# Mrps16, Small ribosomal subunit protein bS16m, Rattus norvegicus

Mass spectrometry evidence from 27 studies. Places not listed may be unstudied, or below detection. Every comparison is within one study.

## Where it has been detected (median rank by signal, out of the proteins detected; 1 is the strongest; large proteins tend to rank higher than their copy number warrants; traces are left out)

  bone marrow mesenchymal stromal cells  #230 of 7300 (1 study)
  atrial cardiomyocytes  #1000 of 4400 (1 study)
  kidney  #2000 of 6500 (2 studies, 1900 to 2200)
  left ventricle  #2000 of 5400 (1 study)
  NR8383 cells  #2100 of 6000 (1 study)
  kidney tubules  #2100 of 5900 (1 study)
  cardiomyocytes  #1800 of 4000 (1 study)
  right ventricle  #2100 of 5300 (1 study)
  INS-1E cells  #3000 of 10000 (1 study)
  frontal cortex  #2400 of 6700 (1 study)
  heart  #2000 of 4500 (4 studies, 1400 to 2800)
  cultured neuronal cells  #2500 of 6300 (1 study)
  right atrium  #2400 of 5700 (1 study)
  heart left ventricle  #2000 of 3600 (2 studies, 1600 to 2300)
  glomerulus  #2700 of 6200 (1 study)
  left atrium  #2600 of 5600 (1 study)
  R28 cells  #2400 of 4200 (1 study)
  primitive heart tube  #3100 of 7100 (1 study)
  cortical neurons  #2600 of 4700 (1 study)
  skeletal muscle  #2200 of 3400 (1 study)
  hippocampus  #3500 of 8500 (2 studies, 2700 to 4400)
  brain  #3000 of 6100 (2 studies, 2400 to 3700)
  testis  #3000 of 5600 (1 study)
  cerebral cortex  #2600 of 3900 (1 study)
  heart primordium  #3600 of 7200 (1 study)
  INS-1 cells  #3500 of 5000 (1 study)
  neurointermediate lobe of pituitary  #4500 of 7000 (1 study)

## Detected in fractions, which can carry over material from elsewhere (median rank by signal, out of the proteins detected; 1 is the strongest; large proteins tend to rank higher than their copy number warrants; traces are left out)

  INS-1E cells, membranes  #1500 of 9300 (1 study)
  frontal cortex, synaptosomes  #1900 of 6700 (1 study)

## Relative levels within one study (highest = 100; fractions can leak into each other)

  kidney 100, skeletal muscle 59, testis 46, lung 17
  fractions of INS-1E cells: membranes 100, whole 43, nucleus 22

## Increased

  Torin1 vs untreated, Tex264 knockout [rat RCS chondrosarcoma cells]: 1.6× (n=4)

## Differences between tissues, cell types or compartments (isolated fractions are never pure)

  membrane fraction vs total lysate [Rattus norvegicus INS-1E cells]: 1.9× higher (n=3)
  nucleus vs total lysate [Rattus norvegicus INS-1E cells]: 1.9× lower (n=3)
  left atrium vs left ventricle [heart tissue of rats]: 1.6× lower (n=3)
  lung vs kidney [Rattus norvegicus]: 6× lower (n=4)
  leg muscle vs kidney [Rattus norvegicus]: 1.5× lower (n=4)
  testis vs kidney [Rattus norvegicus]: 2.1× lower (n=4)